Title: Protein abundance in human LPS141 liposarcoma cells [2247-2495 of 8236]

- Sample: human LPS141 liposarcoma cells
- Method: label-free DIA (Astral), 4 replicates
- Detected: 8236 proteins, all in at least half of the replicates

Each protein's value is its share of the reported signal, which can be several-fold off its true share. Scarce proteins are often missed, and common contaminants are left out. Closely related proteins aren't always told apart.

Rank	Gene	Name	Amount (ppm)	Found in
2247	SYAP1	Synapse-associated protein 1	52	4/4
2248	SDAD1	Protein SDA1 homolog	52	4/4
2249	FBLIM1	Filamin-binding LIM protein 1	52	4/4
2250	AUP1	Lipid droplet-regulating VLDL assembly factor AUP1	52	4/4
2251	METTL13	eEF1A lysine and N-terminal methyltransferase	52	4/4
2252	VPS4A	Vacuolar protein sorting-associated protein 4A	52	4/4
2253	MYO6	Unconventional myosin-VI	52	4/4
2254	ASF1A	Histone chaperone ASF1A	52	4/4
2255	OCIAD1	OCIA domain-containing protein 1	52	4/4
2256	IDH3B	Isocitrate dehydrogenase [NAD] subunit beta, mitochondrial	52	4/4
2257	PAK4	Serine/threonine-protein kinase PAK 4	51	4/4
2258	NDUFA9	NADH dehydrogenase [ubiquinone] 1 alpha subcomplex subunit 9, mitochondrial	51	4/4
2259	MAP7D1	MAP7 domain-containing protein 1	51	4/4
2260	COIL	Coilin	51	4/4
2261	RCOR3	REST corepressor 3	51	4/4
2262	NUP214	Nuclear pore complex protein Nup214	51	4/4
2263	AP3M1	AP-3 complex subunit mu-1	51	4/4
2264	THUMPD1	THUMP domain-containing protein 1	51	4/4
2265	THUMPD3	tRNA (guanine(6)-N(2))-methyltransferase THUMP3	51	4/4
2266	ATP2C1	Calcium-transporting ATPase type 2C member 1	51	4/4
2267	DDX23	Probable ATP-dependent RNA helicase DDX23	51	4/4
2268	TBL2	Transducin beta-like protein 2	51	4/4
2269	ATP1B1	Sodium/potassium-transporting ATPase subunit beta-1	51	4/4
2270	MRPL9	Large ribosomal subunit protein bL9m	51	4/4
2271	NDUFA12	NADH dehydrogenase [ubiquinone] 1 alpha subcomplex subunit 12	51	4/4
2272	PSMD9	26S proteasome non-ATPase regulatory subunit 9	51	4/4
2273	SNRPF	Small nuclear ribonucleoprotein F	51	4/4
2274	RPE/RPEL1	Ribulose-phosphate 3-epimerase	51	4/4
2275	PPP1R2/PPP1R2B	Protein phosphatase inhibitor 2	51	4/4
2276	RTF1	RNA polymerase-associated protein RTF1 homolog	51	4/4
2277	FLOT1	Flotillin-1	51	4/4
2278	MSRA	Mitochondrial peptide methionine sulfoxide reductase	51	4/4
2279	NT5C2	Cytosolic purine 5'-nucleotidase	51	4/4
2280	DHX16	Pre-mRNA-splicing factor ATP-dependent RNA helicase DHX16	51	4/4
2281	OGT	UDP-N-acetylglucosamine--peptide N-acetylglucosaminyltransferase 110 kDa subunit	51	4/4
2282	GSK3A	Glycogen synthase kinase-3 alpha	51	4/4
2283	GBF1	Golgi-specific brefeldin A-resistance guanine nucleotide exchange factor 1	51	4/4
2284	CUL5	Cullin-5	51	4/4
2285	ZC3H7A	Zinc finger CCCH domain-containing protein 7A	51	4/4
2286	PRKCI	Protein kinase C iota type	51	4/4
2287	UCK2	Uridine-cytidine kinase 2	51	4/4
2288	PYCR3	Pyrroline-5-carboxylate reductase 3	51	4/4
2289	ACTN2	Alpha-actinin-2	51	2/4
2290	POGK	Pogo transposable element with KRAB domain	51	4/4
2291	PDXDC1	Pyridoxal-dependent decarboxylase domain-containing protein 1	51	4/4
2292	OSBPL9	Oxysterol-binding protein-related protein 9	51	4/4
2293	NDRG3	Protein NDRG3	51	4/4
2294	PLAA	Phospholipase A-2-activating protein	50	4/4
2295	GPX7	Glutathione peroxidase 7	50	4/4
2296	NQO2	Ribosyldihydronicotinamide dehydrogenase [quinone]	50	4/4
2297	MPDU1	Mannose-P-dolichol utilization defect 1 protein	50	4/4
2298	EIF2B3	Translation initiation factor eIF2B subunit gamma	50	4/4
2299	SRBD1	S1 RNA-binding domain-containing protein 1	50	4/4
2300	VKORC1	Vitamin K epoxide reductase complex subunit 1	50	4/4
2301	RACGAP1	Rac GTPase-activating protein 1	50	4/4
2302	THOC1	THO complex subunit 1	50	4/4
2303	ADPRS	ADP-ribosylhydrolase ARH3	50	4/4
2304	CTBP1	C-terminal-binding protein 1	50	4/4
2305	OGDH	2-oxoglutarate dehydrogenase complex component E1	50	4/4
2306	AK6	Adenylate kinase isoenzyme 6	50	4/4
2307	COPS7A	COP9 signalosome complex subunit 7a	50	4/4
2308	DCUN1D1	DCN1-like protein 1	50	4/4
2309	ME2	NAD-dependent malic enzyme, mitochondrial	50	4/4
2310	WDR46	WD repeat-containing protein 46	50	4/4
2311	GSK3B	Glycogen synthase kinase-3 beta	50	4/4
2312	HSPA14	Heat shock 70 kDa protein 14	50	4/4
2313	ARMC6	Armadillo repeat-containing protein 6	50	4/4
2314	SRPK1	SRSF protein kinase 1	50	4/4
2315	ECPAS	Proteasome adapter and scaffold protein ECM29	50	4/4
2316	ITGB3	Integrin beta-3	50	4/4
2317	CNOT10	CCR4-NOT transcription complex subunit 10	50	4/4
2318	SLC12A2	Solute carrier family 12 member 2	50	4/4
2319	C11orf96	Uncharacterized protein C11orf96	49	4/4
2320	CNOT3	CCR4-NOT transcription complex subunit 3	49	4/4
2321	RBMS2	RNA-binding motif, single-stranded-interacting protein 2	49	4/4
2322	COX16	Cytochrome c oxidase assembly protein COX16 homolog, mitochondrial	49	4/4
2323	KIF11	Kinesin-like protein KIF11	49	4/4
2324	ZFP91	E3 ubiquitin-protein ligase ZFP91	49	4/4
2325	SMARCA4	SWI/SNF-related matrix-associated actin-dependent regulator of chromatin subfamily A member 4	49	4/4
2326	MOV10	Helicase MOV-10	49	4/4
2327	GPATCH4	G patch domain-containing protein 4	49	4/4
2328	BRI3BP	BRI3-binding protein	49	4/4
2329	DAP3	Small ribosomal subunit protein mS29	49	4/4
2330	BAZ1B	Tyrosine-protein kinase BAZ1B	49	4/4
2331	SLC7A11	Cystine/glutamate transporter	49	4/4
2332	LMF2	Lipase maturation factor 2	49	4/4
2333	PPP6R3	Serine/threonine-protein phosphatase 6 regulatory subunit 3	49	4/4
2334	CHST14	Carbohydrate sulfotransferase 14	49	4/4
2335	PRKAG1	5'-AMP-activated protein kinase subunit gamma-1	49	4/4
2336	PSMB9	Proteasome subunit beta type-9	49	4/4
2337	VPS4B	Vacuolar protein sorting-associated protein 4B	49	4/4
2338	RMDN3	Regulator of microtubule dynamics protein 3	49	4/4
2339	PDLIM3	PDZ and LIM domain protein 3	49	4/4
2340	NUBP1	Cytosolic Fe-S cluster assembly factor NUBP1	49	4/4
2341	PRC1	Protein regulator of cytokinesis 1	48	4/4
2342	MRPS27	Small ribosomal subunit protein mS27	48	4/4
2343	OGA	Protein O-GlcNAcase	48	4/4
2344	PELO	Protein pelota homolog	48	4/4
2345	MTOR	Serine/threonine-protein kinase mTOR	48	4/4
2346	MAPK3	Mitogen-activated protein kinase 3	48	4/4
2347	GSDMD	Gasdermin-D	48	4/4
2348	SMC6	Structural maintenance of chromosomes protein 6	48	4/4
2349	MRPL19	Large ribosomal subunit protein bL19m	48	4/4
2350	PRPS2	Ribose-phosphate pyrophosphokinase 2	48	4/4
2351	GTF2B	Transcription initiation factor IIB	48	4/4
2352	TPX2	Targeting protein for Xklp2	48	4/4
2353	RBM15	RNA-binding protein 15	48	4/4
2354	UQCR10	Cytochrome b-c1 complex subunit 9	48	4/4
2355	GMPR2	GMP reductase 2	48	4/4
2356	ODF2	Outer dense fiber protein 2	48	4/4
2357	ADNP	Activity-dependent neuroprotector homeobox protein	48	4/4
2358	YTHDC2	3'-5' RNA helicase YTHDC2	48	4/4
2359	STX3	Syntaxin-3	48	4/4
2360	IARS2	Isoleucine--tRNA ligase, mitochondrial	48	4/4
2361	CBR3	Carbonyl reductase [NADPH] 3	48	4/4
2362	KIF23	Kinesin-like protein KIF23	48	4/4
2363	PLOD2	Procollagen-lysine,2-oxoglutarate 5-dioxygenase 2	48	4/4
2364	MRPL22	Large ribosomal subunit protein uL22m	48	4/4
2365	NID1	Nidogen-1	48	4/4
2366	IMP3	U3 small nucleolar ribonucleoprotein protein IMP3	48	4/4
2367	LIN7C	Protein lin-7 homolog C	48	4/4
2368	CPSF1	Cleavage and polyadenylation specificity factor subunit 1	48	4/4
2369	MRPS23	Small ribosomal subunit protein mS23	48	4/4
2370	CDC34	Ubiquitin-conjugating enzyme E2 R1	48	4/4
2371	FTO	Alpha-ketoglutarate-dependent dioxygenase FTO	47	4/4
2372	RAB12	Ras-related protein Rab-12	47	4/4
2373	FXR2	RNA-binding protein FXR2	47	4/4
2374	MRI1	Methylthioribose-1-phosphate isomerase	47	4/4
2375	UBAC2	Ubiquitin-associated domain-containing protein 2	47	4/4
2376	EIF2B4	Translation initiation factor eIF2B subunit delta	47	4/4
2377	TUBAL3	Tubulin alpha chain-like 3	47	4/4
2378	PPIE	Peptidyl-prolyl cis-trans isomerase E	47	4/4
2379	DHFR	Dihydrofolate reductase	47	4/4
2380	PCYOX1L	Prenylcysteine oxidase 1-like	47	4/4
2381	PRP4K	Serine/threonine-protein kinase PRP4 homolog	47	4/4
2382	BCAR1	Breast cancer anti-estrogen resistance protein 1	47	4/4
2383	PRPF38A	Pre-mRNA-splicing factor 38A	47	4/4
2384	CCN2	CCN family member 2	47	4/4
2385	GALNT7	N-acetylgalactosaminyltransferase 7	47	4/4
2386	CTDSPL2	CTD small phosphatase-like protein 2	47	4/4
2387	UBE2R2	Ubiquitin-conjugating enzyme E2 R2	47	4/4
2388	COL6A1	Collagen alpha-1(VI) chain	47	4/4
2389	BCAM	Basal cell adhesion molecule	47	4/4
2390	MED6	Mediator of RNA polymerase II transcription subunit 6	47	4/4
2391	HIBADH	3-hydroxyisobutyrate dehydrogenase, mitochondrial	47	4/4
2392	NFS1	Cysteine desulfurase	47	4/4
2393	NECAP1	Adaptin ear-binding coat-associated protein 1	47	4/4
2394	SERPINB1	Leukocyte elastase inhibitor	47	4/4
2395	UBR7	Putative E3 ubiquitin-protein ligase UBR7	47	4/4
2396	DIMT1	Dimethyladenosine transferase	47	4/4
2397	DNTTIP2	Deoxynucleotidyltransferase terminal-interacting protein 2	47	4/4
2398	CAB39L	Calcium-binding protein 39-like	47	3/4
2399	PHAX	Phosphorylated adapter RNA export protein	47	4/4
2400	ALDH1A3	Retinaldehyde dehydrogenase 3	47	4/4
2401	CERS2	Ceramide synthase 2	47	4/4
2402	STAMBP	STAM-binding protein	47	4/4
2403	CDIPT	CDP-diacylglycerol--inositol 3-phosphatidyltransferase	47	4/4
2404	IGBP1	Immunoglobulin-binding protein 1	47	4/4
2405	MYO5A	Unconventional myosin-Va	47	4/4
2406	LARP7	La-related protein 7	47	4/4
2407	BROX	BRO1 domain-containing protein BROX	47	4/4
2408	PITHD1	PITH domain-containing protein 1	46	4/4
2409	PREB	Guanine nucleotide-exchange factor SEC12	46	4/4
2410	NUP88	Nuclear pore complex protein Nup88	46	4/4
2411	NME7	Nucleoside diphosphate kinase homolog 7	46	4/4
2412	ADD1	Alpha-adducin	46	4/4
2413	ARMCX3	Armadillo repeat-containing X-linked protein 3	46	4/4
2414	SEPTIN8	Septin-8	46	4/4
2415	FIP1L1	Pre-mRNA 3'-end-processing factor FIP1	46	4/4
2416	BRD4	Bromodomain-containing protein 4	46	4/4
2417	NEDD4	E3 ubiquitin-protein ligase NEDD4	46	4/4
2418	MRPS34	Small ribosomal subunit protein mS34	46	4/4
2419	DDX41	Probable ATP-dependent RNA helicase DDX41	46	4/4
2420	PPP1R8	Nuclear inhibitor of protein phosphatase 1	46	4/4
2421	RGS10	Regulator of G-protein signaling 10	46	4/4
2422	SYNPO	Synaptopodin	46	4/4
2423	UBE2H	Ubiquitin-conjugating enzyme E2 H	46	4/4
2424	PPT1	Palmitoyl-protein thioesterase 1	46	4/4
2425	WDR74	WD repeat-containing protein 74	46	4/4
2426	CLPX	ATP-dependent clpX-like chaperone, mitochondrial	46	4/4
2427	DOLPP1	Dolichyldiphosphatase 1	46	4/4
2428	MRPL57	Large ribosomal subunit protein mL63	46	4/4
2429	SEC23IP	SEC23-interacting protein	46	4/4
2430	PIN4	Peptidyl-prolyl cis-trans isomerase NIMA-interacting 4	46	4/4
2431	NUP85	Nuclear pore complex protein Nup85	46	4/4
2432	USP9X	Ubiquitin carboxyl-terminal hydrolase 9X	46	4/4
2433	NDUFA10	NADH dehydrogenase [ubiquinone] 1 alpha subcomplex subunit 10, mitochondrial	45	4/4
2434	TRIQK	Triple QxxK/R motif-containing protein	45	4/4
2435	FRG1	Protein FRG1	45	4/4
2436	NUDT1	Oxidized purine nucleoside triphosphate hydrolase	45	4/4
2437	MAK16	Protein MAK16 homolog	45	4/4
2438	RAVER1	Ribonucleoprotein PTB-binding 1	45	4/4
2439	DDX20	Probable ATP-dependent RNA helicase DDX20	45	4/4
2440	ECI2	Enoyl-CoA delta isomerase 2	45	4/4
2441	ARL8A	ADP-ribosylation factor-like protein 8A	45	3/4
2442	COMMD2	COMM domain-containing protein 2	45	4/4
2443	SAP30BP	SAP30-binding protein	45	4/4
2444	NSRP1	Nuclear speckle splicing regulatory protein 1	45	4/4
2445	PCID2	PCI domain-containing protein 2	45	4/4
2446	PTGFRN	Prostaglandin F2 receptor negative regulator	45	4/4
2447	DHX8	ATP-dependent RNA helicase DHX8	45	4/4
2448	NECTIN2	Nectin-2	45	4/4
2449	GEMIN4	Gem-associated protein 4	45	4/4
2450	PPP2R1B	Serine/threonine-protein phosphatase 2A 65 kDa regulatory subunit A beta isoform	45	4/4
2451	MRPL21	Large ribosomal subunit protein bL21m	45	4/4
2452	DRG2	Developmentally-regulated GTP-binding protein 2	45	4/4
2453	FHIP2A	FHF complex subunit HOOK interacting protein 2A	45	4/4
2454	CGGBP1	CGG triplet repeat-binding protein 1	45	4/4
2455	YIF1A	Protein YIF1A	45	4/4
2456	SCRIB	Protein scribble homolog	45	4/4
2457	TIMM13	Mitochondrial import inner membrane translocase subunit Tim13	45	4/4
2458	NLE1	Notchless protein homolog 1	45	4/4
2459	ARFGAP2	ADP-ribosylation factor GTPase-activating protein 2	45	4/4
2460	ATP6AP1	V-type proton ATPase subunit S1	45	4/4
2461	COX20	Cytochrome c oxidase assembly protein COX20, mitochondrial	45	4/4
2462	PPP1R10	Serine/threonine-protein phosphatase 1 regulatory subunit 10	45	4/4
2463	GIPC3	PDZ domain-containing protein GIPC3	45	4/4
2464	RFT1	Man(5)GlcNAc(2)-PP-dolichol translocation protein RFT1	45	4/4
2465	PHIP	PH-interacting protein	45	4/4
2466	ESF1	ESF1 homolog	45	4/4
2467	SH3PXD2B	SH3 and PX domain-containing protein 2B	45	4/4
2468	NUP43	Nucleoporin Nup43	45	4/4
2469	NUP160	Nuclear pore complex protein Nup160	45	4/4
2470	ELP1	Elongator complex protein 1	45	4/4
2471	GIGYF2	GRB10-interacting GYF protein 2	44	4/4
2472	RBM28	RNA-binding protein 28	44	4/4
2473	UTP4	U3 small nucleolar RNA-associated protein 4 homolog	44	4/4
2474	BIN1	Myc box-dependent-interacting protein 1	44	4/4
2475	EMC4	ER membrane protein complex subunit 4	44	4/4
2476	P3H3	Prolyl 3-hydroxylase 3	44	4/4
2477	MRPL38	Large ribosomal subunit protein mL38	44	4/4
2478	EVA1A	Protein eva-1 homolog A	44	3/4
2479	PLGRKT	Plasminogen receptor (KT)	44	4/4
2480	PHLDA2	Pleckstrin homology-like domain family A member 2	44	4/4
2481	MRPS2	Small ribosomal subunit protein uS2m	44	4/4
2482	LRBA	Lipopolysaccharide-responsive and beige-like anchor protein	44	4/4
2483	NUSAP1	Nucleolar and spindle-associated protein 1	44	4/4
2484	PRRC2A	Protein PRRC2A	44	4/4
2485	CWC22	Pre-mRNA-splicing factor CWC22 homolog	44	4/4
2486	TLE3	Transducin-like enhancer protein 3	44	4/4
2487	CPSF2	Cleavage and polyadenylation specificity factor subunit 2	44	4/4
2488	MRPL46	Large ribosomal subunit protein mL46	44	4/4
2489	NIT1	Deaminated glutathione amidase	44	4/4
2490	NT5E	5'-nucleotidase	44	4/4
2491	TMED5	Transmembrane emp24 domain-containing protein 5	44	4/4
2492	AXL	Tyrosine-protein kinase receptor UFO	44	4/4
2493	ZNF593	Zinc finger protein 593	44	4/4
2494	BABAM2	BRISC and BRCA1-A complex member 2	44	4/4
2495	EPN1	Epsin-1	44	4/4